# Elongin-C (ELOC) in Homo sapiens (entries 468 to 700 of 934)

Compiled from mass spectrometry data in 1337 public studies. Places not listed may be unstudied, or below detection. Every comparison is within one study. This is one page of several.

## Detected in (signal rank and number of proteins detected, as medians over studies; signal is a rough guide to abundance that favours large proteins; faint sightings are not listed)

skeletal muscle; rank 900 of 2100 (16 studies, middle half 620 to 1100)
OCI-Ly1 cells; rank 1700 of 7900 (1 study)
esophagus; rank 1100 of 3400 (3 studies, 830 to 1500)
colon submucosa/wall; rank 1100 of 3000 (1 study)
Ishikawa cells; rank 1400 of 5400 (2 studies, 710 to 2200)
pelvis; rank 1400 of 5400 (1 study)
type 1 skeletal muscle fibers; rank 850 of 1900 (1 study)
enteroids; rank 1600 of 6300 (1 study)
neutrophils; rank 1100 of 3100 (4 studies, 320 to 1200)
SQ20B cells; rank 1100 of 3200 (1 study)
red blood cells; rank 570 of 840 (3 studies, 400 to 630)
right ventricle myocardium; rank 1000 of 2600 (1 study)
melanoma; rank 1700 of 7300 (3 studies, 1000 to 4200)
RPTEC/TERT1 cells; rank 1100 of 3300 (2 studies, 860 to 1400)
MOLT-4 cells; rank 1500 of 5600 (2 studies, 1300 to 1700)
HepaRG cells; rank 940 of 2200 (2 studies, 810 to 1100)
urothelial tumor cells; rank 1200 of 3700 (1 study)
medulloblastoma; rank 1800 of 7700 (2 studies, 1700 to 1800)
JeKo-1 cells; rank 1500 of 5500 (1 study)
cerebral organoids; rank 1500 of 5700 (8 studies, middle half 900 to 1600)
BT40 cells; rank 1400 of 4600 (1 study)
umbilical cord blood; rank 940 of 2200 (1 study)
embryo; rank 690 of 1200 (1 study)
urothelial cells (Homo sapiens with BK polyomavirus); rank 1700 of 7500 (1 study)
dental pulp stem cells; rank 1300 of 4400 (1 study)
myospheres; rank 1000 of 2500 (1 study)
CuFi-5 cells; rank 1200 of 3700 (1 study)
iPSC-derived astrocytes; rank 1700 of 6800 (4 studies, 1200 to 3600)
alveolar type 2 epithelial cells; rank 1000 of 2600 (1 study)
urothelial cells; rank 1800 of 7500 (1 study)
MRC-5 cells; rank 1400 of 4700 (2 studies, 440 to 2400)
glioblastoma stem cells; rank 1100 of 2900 (2 studies, 630 to 1600)
SNU-C5 cells; rank 1800 of 8000 (1 study)
jejunal mucosa; rank 1700 of 6400 (1 study)
iPSC-derived cardiomyocyte differentiation culture; rank 1400 of 4400 (1 study)
ileum; rank 1200 of 3500 (1 study)
adipose tissue mast cells; rank 1100 of 3000 (1 study)
prostate; rank 1400 of 4700 (2 studies, 970 to 1900)
adipocytes; rank 1300 of 3700 (2 studies, 980 to 1600)
triple-negative breast cancer cells; rank 1000 of 2300 (1 study)
renal proximal tubular epithelial cells; rank 1800 of 7500 (1 study)
MDA-MB-468 cells; rank 1600 of 5600 (5 studies, 950 to 2500)
Kasumi-1 cells; rank 1400 of 4500 (3 studies, 1300 to 1500)
blood neutrophils; rank 1300 of 3900 (8 studies, middle half 1100 to 1800)
SCaBER cells; rank 1600 of 5400 (1 study)
skin mast cells; rank 1100 of 2900 (1 study)
lymph node; rank 950 of 2000 (1 study)
brown adipocytes; rank 1200 of 3100 (1 study)
ovarian clear cell carcinoma cells; rank 1700 of 6100 (1 study)
H4 cells; rank 1500 of 5100 (1 study)
paraganglioma; rank 1200 of 3500 (1 study)
OECM-1 cells; rank 1700 of 6700 (1 study)
BT-474 cells; rank 1600 of 5800 (4 studies, 960 to 2800)
Huh7 cells (Homo sapiens with SARS coronavirus); rank 1700 of 6500 (1 study)
peripheral blood leukemia cells; rank 1600 of 5600 (3 studies, 1500 to 1700)
MDA-MB-436 cells; rank 870 of 1600 (1 study)
KBM-7 cells; rank 1900 of 7500 (1 study)
liver spheroids; rank 1700 of 5900 (1 study)
UM-UC-3 cells; rank 1500 of 5200 (1 study)
KYSE-270 cells; rank 2000 of 8300 (1 study)
myotubes; rank 1100 of 2500 (3 studies, 500 to 1200)
HFFF2 cells (Homo sapiens with Human betaherpesvirus 5); rank 1800 of 6800 (1 study)
THP-1 macrophages (Homo sapiens with Vaccinia virus); rank 1800 of 7200 (1 study)
ocular surface; rank 860 of 1600 (1 study)
RH36 cells; rank 1400 of 4300 (1 study)
SU.86.86 cells; rank 1900 of 7900 (1 study)
renal proximal tubular epithelial cells (Homo sapiens with BK polyomavirus); rank 1900 of 7500 (1 study)
NUGC cells; rank 1000 of 2200 (1 study)
colon organoids; rank 1500 of 4800 (2 studies, 1300 to 1800)
hepatocyte spheroids; rank 1200 of 3200 (3 studies, 1200 to 1300)
LNCaP-abl cells; rank 950 of 1900 (1 study)
pancreatic tumor; rank 1600 of 5100 (4 studies, 1000 to 1900)
NCH82 cells; rank 1100 of 2600 (1 study)
cortical organoids; rank 1500 of 4900 (4 studies, 490 to 1800)
jejunal enterocytes; rank 1700 of 6200 (1 study)
KURAMOCHI cells; rank 1600 of 5100 (1 study)
BxPC-3 cells; rank 1300 of 3300 (3 studies, 860 to 1600)
LUHMES cells; rank 1500 of 4700 (2 studies, 1100 to 1900)
ACH-3P cells; rank 1100 of 2600 (1 study)
T47D cells; rank 1500 of 4300 (8 studies, middle half 670 to 2300)
T-ALL cells; rank 1500 of 4800 (2 studies, 1100 to 2000)
Expi293F cells; rank 1300 of 3400 (1 study)
intestinal epithelial cell monolayers; rank 1700 of 5500 (1 study)
oocytes; rank 980 of 1900 (1 study)
urothelial tumoroids; rank 1400 of 3800 (1 study)
nasal epithelium ALI culture; rank 1500 of 4300 (1 study)
Flp-In T-REx 293 cells; rank 2100 of 8300 (1 study)
SF188 cells; rank 1200 of 2800 (1 study)
tear fluid; rank 1300 of 3100 (4 studies, 980 to 2300)
neuroepithelial stem cells; rank 1300 of 3200 (1 study)
sonicate fluid; rank 1200 of 2700 (1 study)
peripheral blood leukocytes; rank 1500 of 4100 (1 study)
placental villi (Homo sapiens with Zika virus); rank 1300 of 3200 (1 study)
nasal epithelium ALI culture (Homo sapiens with Severe acute respiratory syndrome coronavirus 2); rank 1500 of 4300 (1 study)
colon; rank 1500 of 4400 (5 studies, 1100 to 1600)
monocyte-derived dendritic cells; rank 1100 of 2100 (1 study)
cortical neurons; rank 1100 of 2200 (1 study)
TEX cells; rank 1900 of 6800 (1 study)
maternal-fetal contact region; rank 800 of 1200 (1 study)
heart left ventricle; rank 1300 of 3100 (5 studies, 900 to 1900)
left ventricle myocardium; rank 1200 of 2700 (2 studies, 910 to 1500)
thyroid; rank 1000 of 1900 (1 study)
prefrontal cortex; rank 940 of 1600 (3 studies, 890 to 1900)
vertebra; rank 1800 of 5700 (1 study)
DU145 cells; rank 1800 of 6200 (2 studies, 660 to 3000)
tonsil; rank 1700 of 5000 (1 study)
skin tumor; rank 1900 of 6500 (1 study)
COR-L24 cells; rank 2200 of 8500 (1 study)
visceral adipose tissue; rank 1100 of 2300 (3 studies, 940 to 1200)
HFE cells; rank 960 of 1700 (1 study)
pancreatic tumor epithelium; rank 1300 of 3200 (1 study)
CD8+ T cells; rank 1200 of 2600 (3 studies, 670 to 1500)
olfactory neuroepithelial cells; rank 1300 of 2900 (1 study)
A673 cells; rank 1800 of 5900 (2 studies, 1600 to 2000)
MEL202 R625G-DEG cells; rank 2100 of 7900 (1 study)
upper respiratory tract swabs (Homo sapiens with Severe acute respiratory syndrome coronavirus 2); rank 830 of 1200 (1 study)
metastatic tumor; rank 1100 of 2100 (1 study)
cervical squamous cell carcinoma cells; rank 1900 of 6300 (1 study)
gingival crevicular fluid (Homo sapiens with microbial community); rank 1200 of 2500 (1 study)
LNCaP AI cells; rank 2000 of 6700 (1 study)
blood platelets; rank 1100 of 1900 (3 studies, 920 to 1200)
menstrual blood-derived mesenchymal stem cells; rank 860 of 1300 (1 study)
cartilage chondrocytes; rank 1300 of 3100 (1 study)
iPSC-derived neural stem cells (Homo sapiens with Dengue virus); rank 940 of 1500 (1 study)
dermal lymphatic endothelial cells; rank 1600 of 4600 (1 study)
occipital cortex; rank 1500 of 3800 (1 study)
cerebral cortex; rank 1800 of 5500 (5 studies, 1000 to 2000)
skull bone marrow; rank 1600 of 4300 (1 study)
Burkitt lymphoma tumor; rank 1700 of 4900 (1 study)
liver; rank 1700 of 4800 (16 studies, middle half 1200 to 2200)
monocytes; rank 1300 of 3000 (3 studies, 1000 to 1900)
NCI-H1568 cells; rank 2100 of 7200 (1 study)
NCI-H23 cells; rank 1900 of 6100 (2 studies, 1100 to 2700)
left atrial appendage; rank 1100 of 2200 (1 study)
nasal secretions; rank 920 of 1400 (1 study)
MKN cells; rank 1200 of 2200 (1 study)
high-grade glioma; rank 1400 of 3500 (2 studies, 1400 to 1500)
AML blasts; rank 1900 of 5800 (2 studies, 1800 to 2000)
peripheral blood AML blasts; rank 1800 of 5500 (1 study)
Patu-T cells; rank 1300 of 2800 (1 study)
RC-K8 cells; rank 2200 of 7800 (1 study)
ascending colon; rank 1200 of 2300 (1 study)
IGROV1 cells; rank 1800 of 5200 (1 study)
HaCaT cells (Homo sapiens with Human alphaherpesvirus 1); rank 1900 of 5800 (1 study)
acute myeloid leukemia cells; rank 1600 of 4300 (1 study)
iPSC-derived neural stem cells; rank 980 of 1500 (1 study)
SUM159PT cells; rank 1900 of 5600 (5 studies, 340 to 3000)
HFFF2 cells; rank 2100 of 6700 (1 study)
prostate cancer organoids; rank 2100 of 7100 (1 study)
MKL-1 cells (Homo sapiens with Merkel cell polyomavirus); rank 1600 of 3900 (1 study)
synovial membrane; rank 2100 of 7000 (1 study)
sputum; rank 1200 of 2200 (2 studies, 970 to 1400)
breast tumor; rank 1600 of 3900 (6 studies, 880 to 2300)
Panc 10.05 cells; rank 1900 of 5500 (1 study)
astrocytes; rank 1600 of 4000 (3 studies, 1200 to 1700)
iPS cells; rank 1600 of 3800 (4 studies, 1200 to 1900)
placental villi; rank 1500 of 3200 (1 study)
olfactory bulb; rank 1400 of 3000 (2 studies, 1200 to 1600)
iPSC-derived cortical neurons; rank 1900 of 5500 (2 studies, 1100 to 2700)
1BR3-hTERT cells; rank 2200 of 7400 (1 study)
Huh7 cells (Homo sapiens with Dengue virus); rank 1100 of 1800 (1 study)
pancreatic tumor stroma; rank 1100 of 1900 (1 study)
pancreas; rank 1800 of 4500 (5 studies, 1100 to 1900)
GP2d cells; rank 2100 of 6200 (1 study)
ES-2 cells; rank 1800 of 4800 (1 study)
regulatory T cells; rank 1500 of 3100 (1 study)
HFFF-TERT fibroblasts (Homo sapiens with human cytomegalovirus); rank 2000 of 5800 (1 study)
CD3+ T cells; rank 1500 of 3100 (1 study)
JJN-3 cells; rank 2400 of 8400 (1 study)
ABC-1 cells; rank 1500 of 3300 (1 study)
luminal progenitor cells; rank 2000 of 5800 (1 study)
kidney; rank 1500 of 3100 (6 studies, 710 to 2100)
dermal microvascular endothelial cells; rank 2200 of 6700 (2 studies, 1200 to 3200)
esophageal epithelium; rank 1300 of 2500 (1 study)
Hs 578T cells; rank 2000 of 5600 (2 studies, 1900 to 2100)
fibroblasts; rank 2000 of 5700 (6 studies, 1200 to 3700)
craniopharyngioma; rank 1600 of 3600 (1 study)
subcutaneous adipose tissue; rank 1500 of 3100 (4 studies, 890 to 2100)
lymphoblastoid cells; rank 1600 of 3600 (2 studies, 1400 to 1800)
HFFF-TERT fibroblasts (Homo sapiens with Vaccinia virus); rank 2200 of 6900 (2 studies, 1800 to 2700)
HepAD38 cells; rank 1800 of 4400 (1 study)
A549 cells (Homo sapiens with Simian adenovirus Y25 with Severe acute respiratory syndrome coronavirus 2); rank 2200 of 6400 (1 study)
diffuse intrinsic pontine glioma cells; rank 1400 of 2600 (1 study)
fibroblasts (Homo sapiens with human cytomegalovirus); rank 2200 of 6600 (1 study)
NALM-6 cells; rank 2400 of 8100 (1 study)
UMRC-2 cells; rank 1300 of 2400 (1 study)
CHLA-266 cells; rank 1400 of 2700 (1 study)
frontal cortex; rank 1600 of 3700 (5 studies, 440 to 3000)
MCF7 and T47D cells; rank 2300 of 7400 (1 study)
SW480 and SW620 cells; rank 1700 of 3700 (1 study)
thyroid gland; rank 1700 of 4000 (1 study)
hepatocytes; rank 1600 of 3500 (7 studies, 800 to 1800)
NCI-H929 cells; rank 2500 of 8500 (1 study)
VL-17A cells; rank 2200 of 6100 (1 study)
HFFF-TERT fibroblasts; rank 2300 of 6900 (2 studies, 1800 to 2800)
low-grade serous ovarian cancer cells; rank 1600 of 3400 (1 study)
aortic valve; rank 1700 of 3800 (1 study)
primary hepatocytes; rank 1900 of 4900 (3 studies, 1100 to 2400)
chronic lymphocytic leukemia cells; rank 1700 of 3600 (2 studies, 1400 to 1900)
skin-derived mast cells; rank 1800 of 4100 (1 study)
colorectal tumor; rank 1800 of 4000 (5 studies, 910 to 2500)
skin; rank 1700 of 3700 (7 studies, 1100 to 3100)
carotid artery; rank 1300 of 2200 (1 study)
Purkinje cells; rank 1600 of 3400 (1 study)
substantia nigra; rank 2000 of 4800 (3 studies, 740 to 2300)
DAOY cells; rank 2200 of 5900 (2 studies, 1500 to 2800)
colon mucosa; rank 1700 of 3700 (4 studies, 1200 to 1900)
Huh7 cells (Homo sapiens with Poliovirus); rank 1200 of 1800 (1 study)
C-28/I2 cells; rank 1800 of 3800 (1 study)
adrenal medulla; rank 1400 of 2400 (1 study)
ovarian carcinoma; rank 1900 of 4400 (1 study)
bone marrow stromal stem cells; rank 1700 of 3700 (1 study)
brain microvascular endothelial cells; rank 2000 of 4900 (5 studies, 1200 to 2200)
imBMEP-A cells; rank 1700 of 3500 (1 study)
SCC-25 cells; rank 1600 of 3300 (1 study)
pancreatic islets; rank 2000 of 4700 (3 studies, 1200 to 2100)
blood; rank 1700 of 3400 (1 study)
lung adenocarcinoma cells; rank 2400 of 7100 (2 studies, 2200 to 2600)
macrophages; rank 1800 of 3900 (1 study)
HFFF-TERT fibroblasts (Homo sapiens with Human betaherpesvirus 5); rank 2400 of 7000 (2 studies, 2100 to 2700)
placenta; rank 1300 of 2100 (2 studies, 1100 to 1600)
HCA2 fibroblasts; rank 1300 of 2000 (1 study)
iPSC-derived neuronal cells; rank 2600 of 7600 (1 study)
MUTZ-3 cells; rank 1900 of 4200 (1 study)
stem cell-derived cardiomyocyte aggregates; rank 1900 of 4000 (1 study)
cardiac microtissue; rank 1700 of 3300 (1 study)
RT-112 cells; rank 1500 of 2600 (1 study)
Huh7 cells (Homo sapiens with MERS coronavirus); rank 2500 of 6900 (1 study)
conventional CD4+ T cells; rank 1600 of 3000 (1 study)
endometrium; rank 1900 of 4000 (1 study)
bone marrow plasma cells; rank 2100 of 4900 (2 studies, 1000 to 3200)
KM12SM cells; rank 2500 of 6700 (1 study)
cardiac fibroblasts; rank 1900 of 3900 (1 study)